A0A287VV58 (Ribosomal_S10 domain-containing protein) in Hordeum vulgare

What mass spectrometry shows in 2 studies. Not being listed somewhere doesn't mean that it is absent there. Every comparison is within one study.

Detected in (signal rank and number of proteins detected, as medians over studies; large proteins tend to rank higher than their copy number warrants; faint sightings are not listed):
* root; rank 81 of 1900 (1 study)
* shoot; rank 110 of 1800 (1 study)
* root tip; rank 380 of 3900 (1 study)

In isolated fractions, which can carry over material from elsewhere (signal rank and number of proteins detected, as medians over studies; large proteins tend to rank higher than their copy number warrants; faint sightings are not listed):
* root tip, chromosome-depleted fraction; rank 730 of 4200 (1 study)